SLC9A2 (Sodium/hydrogen exchanger 2), Homo sapiens

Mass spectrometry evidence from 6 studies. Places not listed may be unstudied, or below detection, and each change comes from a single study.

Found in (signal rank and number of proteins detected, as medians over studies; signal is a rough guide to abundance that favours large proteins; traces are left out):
- colon organoids; #3500 of 6800 (1 study)
- cerebral organoids; #3400 of 6100 (1 study)
- GP2d cells; #4300 of 6200 (1 study)
- colon goblet cells; #4600 of 6800 (1 study)

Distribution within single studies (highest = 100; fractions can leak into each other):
- SK-BR-3 cells 100, MCF7 cells 50, LCC2 cells 42, HCC70 cells 20, down to HCC1569 cells 11
- HCC1419 cells 100, T47D cells 57, MCF7 cells 26, HCC1143 cells 16, down to CAL-51 cells 11

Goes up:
- differentiated cells vs stem cells — differentiated epithelial cells of human colon organoids grown in vitro vs stem cells of human colon organoids grown in vitro — 1.6x (n=3)

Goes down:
- 10 nM R1881 vs ethanol vehicle — human LNCaP cells grown in charcoal-stripped serum medium — 1.7x (n=3)

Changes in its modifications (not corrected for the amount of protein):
- S720 phosphorylation (Q9UBY0): 10% serum (10 min) vs untreated — human BT-474 cells — 3.7x lower (n=4)